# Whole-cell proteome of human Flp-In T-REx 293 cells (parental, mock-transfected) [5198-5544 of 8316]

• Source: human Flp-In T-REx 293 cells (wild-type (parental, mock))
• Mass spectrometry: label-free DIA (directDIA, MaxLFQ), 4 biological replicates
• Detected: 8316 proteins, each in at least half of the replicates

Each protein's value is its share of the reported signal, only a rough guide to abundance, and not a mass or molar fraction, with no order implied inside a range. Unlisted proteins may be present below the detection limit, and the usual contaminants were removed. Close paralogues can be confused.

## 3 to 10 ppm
• AAK1 [Q2M2I8]
• ABCG2 [Q9UNQ0]
• ABL1 [P00519]
• ACADS [P16219]
• ADAM10 [O14672]
• ADCY9 [O60503]
• AGA [P20933]
• ALG11 [Q2TAA5]
• ALKBH3 [Q96Q83]
• AMACR [Q9UHK6]
• ANGEL2 [Q5VTE6]
• AP1AR [Q63HQ0]
• AP2S1 [P53680]
• AP4M1 [O00189]
• APBA3 [O96018]
• ARFGEF1 [Q9Y6D6]
• ARHGAP12 [Q8IWW6]
• ARHGAP22 [Q7Z5H3]
• ARHGAP8 [P85298]
• ARHGEF10 [O15013]
• ARHGEF11 [O15085]
• ARL6IP1 [Q15041]
• ARMC10 [Q8N2F6]
• ARNT [P27540]
• ASH1L [Q9NR48]
• ATF7 [P17544]
• B3GLCT [Q6Y288]
• BAG4 [O95429]
• BCAP29 [Q9UHQ4]
• BDP1 [A6H8Y1]
• BECN1 [Q14457]
• BICD1 [Q96G01]
• BLTP1 [Q2LD37]
• BLZF1 [Q9H2G9]
• BMP2K [Q9NSY1]
• BNIP3 [Q12983]
• BRD9 [Q9H8M2]
• BSDC1 [Q9NW68]
• BSG [P35613]
• BTD [P43251]
• C1GALT1 [Q9NS00]
• C3orf38 [Q5JPI3]
• CAMK2D [Q13557]
• CAMK4 [Q16566]
• CAND2 [O75155]
• CAP2 [P40123]
• CASC3 [O15234]
• CASKIN1 [Q8WXD9]
• CASKIN2 [Q8WXE0]
• CBX6 [O95503]
• CBX8 [Q9HC52]
• CCDC174 [Q6PII3]
• CCDC77 [Q9BR77]
• CCDC82 [Q8N4S0]
• CCNYL1 [Q8N7R7]
• CD109 [Q6YHK3]
• CD44 [P16070]
• CDKN2C [P42773]
• CEP128 [Q6ZU80]
• CEP152 [O94986]
• CEP250 [Q9BV73]
• CEP78 [Q5JTW2]
• CES3 [Q6UWW8]
• CHD9 [Q3L8U1]
• CIAO2A [Q9H5X1]
• CKAP2L [Q8IYA6]
• CLEC16A [Q2KHT3]
• CLK4 [Q9HAZ1]
• CLTA [P09496]
• CNBP [P62633]
• CNNM1 [Q9NRU3]
• COA7 [Q96BR5]
• CPEB4 [Q17RY0]
• CROCC [Q5TZA2]
• DBR1 [Q9UK59]
• DCAF16 [Q9NXF7]
• DCAF5 [Q96JK2]
• DCP1A [Q9NPI6]
• DCP2 [Q8IU60]
• DHPS [P49366]
• DLG3 [Q92796]
• DLX5 [P56178]
• DOCK6 [Q96HP0]
• DOLK [Q9UPQ8]
• DPP8 [Q6V1X1]
• DTNBP1 [Q96EV8]
• DTWD2 [Q8NBA8]
• DTX3 [Q8N9I9]
• DUSP11 [O75319]
• EGFR [P00533]
• EHBP1 [Q8NDI1]
• ENO2 [P09104]
• EXO1 [Q9UQ84]
• EXT2 [Q93063]
• FADS2 [O95864]
• FAM193A [P78312]
• FAM234A [Q9H0X4]
• FAM83B [Q5T0W9]
• FANCG [O15287]
• FASTKD1 [Q53R41]
• FAT1 [Q14517]
• FBXO5 [Q9UKT4]
• FBXW11 [Q9UKB1]
• FBXW4 [P57775]
• FBXW9 [Q5XUX1]
• FGD4 [Q96M96]
• FGFR3 [P22607]
• FN3KRP [Q9HA64]
• FNTB [P49356]
• FOSB [P53539]
• FOXB1 [Q99853]
• FREM2 [Q5SZK8]
• FRMD6 [Q96NE9]
• FURIN [P09958]
• FUT11 [Q495W5]
• GABPB1 [Q06547]
• GALNT4 [Q8N4A0]
• GEN1 [Q17RS7]
• GFOD1 [Q9NXC2]
• GID4 [Q8IVV7]
• GLI3 [P10071]
• GLRX5 [Q86SX6]
• GMPR [P36959]
• GPBP1 [Q86WP2]
• GPR108 [Q9NPR9]
• GPRASP2 [Q96D09]
• GTF2A1 [P52655]
• GUK1 [Q16774]
• H6PD [O95479]
• HEATR5A [Q86XA9]
• HEATR5B [Q9P2D3]
• HEBP2 [Q9Y5Z4]
• HGH1 [Q9BTY7]
• HIKESHI [Q53FT3]
• ICOSLG [O75144]
• IFT57 [Q9NWB7]
• IFT70A [Q86WT1]
• IFT74 [Q96LB3]
• IL17RA [Q96F46]
• IQCB1 [Q15051]
• IRS2 [Q9Y4H2]
• JARID2 [Q92833]
• KAT2B [Q92831]
• KAT5 [Q92993]
• KCTD18 [Q6PI47]
• KIAA0319L [Q8IZA0]
• KIAA1549 [Q9HCM3]
• KLF5 [Q13887]
• KLHL7 [Q8IXQ5]
• KYAT1 [Q16773]
• LHPP [Q9H008]
• LIN9 [Q5TKA1]
• LPGAT1 [Q92604]
• LRP6 [O75581]
• LRRC1 [Q9BTT6]
• MAGI1 [Q96QZ7]
• MAPKAPK2 [P49137]
• MARCHF7 [Q9H992]
• MAU2 [Q9Y6X3]
• MBNL1 [Q9NR56]
• MBTPS1 [Q14703]
• MDP1 [Q86V88]
• MED22 [Q15528]
• MEF2D [Q14814]
• MINDY3 [Q9H8M7]
• MKNK1 [Q9BUB5]
• MMACHC [Q9Y4U1]
• MMP15 [P51511]
• MOB2 [Q70IA6]
• MTFMT [Q96DP5]
• MTFR1 [Q15390]
• MTFR2 [Q6P444]
• MTMR10 [Q9NXD2]
• MYO19 [Q96H55]
• NAA40 [Q86UY6]
• NCOA3 [Q9Y6Q9]
• NDEL1 [Q9GZM8]
• NFATC2IP [Q8NCF5]
• NFATC3 [Q12968]
• NKX2-4 [Q9H2Z4]
• NME6 [O75414]
• NOS1AP [O75052]
• NR1H2 [P55055]
• NR2F6 [P10588]
• NRBF2 [Q96F24]
• NSL1 [Q96IY1]
• NUDT12 [Q9BQG2]
• OBI1 [Q5W0B1]
• ODF2 [Q5BJF6]
• OPTN [Q96CV9]
• OSBPL3 [Q9H4L5]
• OXSM [Q9NWU1]
• P3H2 [Q8IVL5]
• PAK3 [O75914]
• PARP12 [Q9H0J9]
• PCBP3 [P57721]
• PCDH9 [Q9HC56]
• PDLIM3 [Q53GG5]
• PDP2 [Q9P2J9]
• PEA15 [Q15121]
• PEAK1 [Q9H792]
• PHAF1 [Q9BSU1]
• PHF10 [Q8WUB8]
• PHYKPL [Q8IUZ5]
• PIGA [P37287]
• PLCL2 [Q9UPR0]
• PLEKHA6 [Q9Y2H5]
• PLEKHG3 [A1L390]
• PLPP6 [Q8IY26]
• PMF1 [Q6P1K2]
• PMS2 [P54278]
• PNMA1 [Q8ND90]
• POLD2 [P49005]
• POLK [Q9UBT6]
• PPIAL4E/PPIAL4D/PPIAL4F [A0A075B759]
• PPM1H [Q9ULR3]
• PPP1R21 [Q6ZMI0]
• PRORP [O15091]
• PRR14L [Q5THK1]
• PSEN1 [P49768]
• PSMD10 [O75832]
• PSTPIP2 [Q9H939]
• PTMS [P20962]
• PWWP2A [Q96N64]
• RAB36 [O95755]
• RABL2A/RABL2B [Q9UBK7]
• RASA1 [P20936]
• RBM47 [A0AV96]
• RBM48 [Q5RL73]
• REST [Q13127]
• RFT1 [Q96AA3]
• RFWD3 [Q6PCD5]
• RGP1 [Q92546]
• RHOB [P62745]
• RICTOR [Q6R327]
• RIOK3 [O14730]
• RMI1 [Q9H9A7]
• RNF10 [Q8N5U6]
• RNF139 [Q8WU17]
• RPL8 [P62917]
• RPP40 [O75818]
• RRAGA [Q7L523]
• RRAGD [Q9NQL2]
• RRP7A [Q9Y3A4]
• RTCA [O00442]
• RUFY2 [Q8WXA3]
• SDK1 [Q7Z5N4]
• SDK2 [Q58EX2]
• SEC61A1 [P61619]
• SECISBP2L [Q93073]
• SEL1L [Q9UBV2]
• SF3B4 [Q15427]
• SFMBT2 [Q5VUG0]
• SFXN3 [Q9BWM7]
• SFXN4 [Q6P4A7]
• SH3BP1 [Q9Y3L3]
• SH3PXD2B [A1X283]
• SHROOM3 [Q8TF72]
• SIK3 [Q9Y2K2]
• SIM2 [Q14190]
• SIPA1 [Q96FS4]
• SIX4 [Q9UIU6]
• SLC12A4 [Q9UP95]
• SLC2A13 [Q96QE2]
• SLC7A6OS [Q96CW6]
• SNRNP48 [Q6IEG0]
• SNX7 [Q9UNH6]
• SORBS2 [O94875]
• SOWAHC [Q53LP3]
• SP3 [Q02447]
• SPAG1 [Q07617]
• SPIN2A/SPIN2B [Q99865]
• SPIRE1 [Q08AE8]
• SQSTM1 [Q13501]
• SREBF2 [Q12772]
• STBD1 [O95210]
• SUFU [Q9UMX1]
• SYNJ2 [O15056]
• TAF9B [Q9HBM6]
• TAX1BP1 [Q86VP1]
• TBC1D1 [Q86TI0]
• TBC1D20 [Q96BZ9]
• TCEAL3 [Q969E4]
• TCEANC2 [Q96MN5]
• TCF4 [P15884]
• TCP11L1 [Q9NUJ3]
• TERF1 [P54274]
• TEX2 [Q8IWB9]
• TGFBR1 [P36897]
• THAP12 [O43422]
• THYN1 [Q9P016]
• TIMM9 [Q9Y5J7]
• TIMP1 [P01033]
• TIMP3 [P35625]
• TMEM104 [Q8NE00]
• TMEM161B [Q8NDZ6]
• TMEM175 [Q9BSA9]
• TMEM223 [A0PJW6]
• TMEM231 [Q9H6L2]
• TMEM63B [Q5T3F8]
• TMEM68 [Q96MH6]
• TMOD1 [P28289]
• TRAPPC12 [Q8WVT3]
• TRAPPC4 [Q9Y296]
• TRIM14 [Q14142]
• TRMT61A [Q96FX7]
• TSC22D2 [O75157]
• TSPAN9 [O75954]
• TTC17 [Q96AE7]
• TTC39C [Q8N584]
• TTC7B [Q86TV6]
• TTPAL [Q9BTX7]
• TUFT1 [Q9NNX1]
• TYW3 [Q6IPR3]
• UAP1L1 [Q3KQV9]
• UBE2R2 [Q712K3]
• UGCG [Q16739]
• UPF3A [Q9H1J1]
• UQCRFS1 [P47985]
• USP46 [P62068]
• USP54 [Q70EL1]
• UXS1 [Q8NBZ7]
• WDR37 [Q9Y2I8]
• WLS [Q5T9L3]
• WWOX [Q9NZC7]
• WWP2 [O00308]
• YJU2 [Q9BW85]
• ZBTB44 [Q8NCP5]
• ZC2HC1A [Q96GY0]
• ZCCHC3 [Q9NUD5]
• ZFP64 [Q9NTW7]
• ZFYVE1 [Q9HBF4]
• ZFYVE19 [Q96K21]
• ZMYND11 [Q15326]
• ZNF131 [P52739]
• ZNF28 [P17035]
• ZNF280D [Q6N043]
• ZNF316 [A6NFI3]
• ZNF335 [Q9H4Z2]
• ZNF45 [Q02386]
• ZNF48 [Q96MX3]
• ZNF628 [Q5EBL2]
• ZNF652 [Q9Y2D9]
• ZNF724 [A8MTY0]
• ZNF780A [O75290]
• ZRSR2P1/ZRSR2 [Q15695]
• ZXDC [Q2QGD7]